Title: ARRDC1, Arrestin domain containing 1, Canis lupus [F1Q1C9]

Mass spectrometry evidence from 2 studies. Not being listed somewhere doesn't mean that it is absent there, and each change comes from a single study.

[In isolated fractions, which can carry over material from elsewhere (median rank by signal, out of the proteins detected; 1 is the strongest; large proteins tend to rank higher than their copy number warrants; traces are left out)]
dog uterine stromal cells, extracellular vesicles: #170 of 2200 (1 study)

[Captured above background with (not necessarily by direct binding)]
streptavidin pull-downs of APEX2 proximity-labelled proteins from MDCK-II cells | Pals1-APEX2-EGFP with H2O2 (0 min) vs no-peroxide control | quantified only in Pals1 0 min (n=3)
streptavidin pull-downs of APEX2 proximity-labelled proteins from MDCK-II cells | Pals1-APEX2-EGFP (0 min) vs NES-APEX2 control | 3.9× (n=4)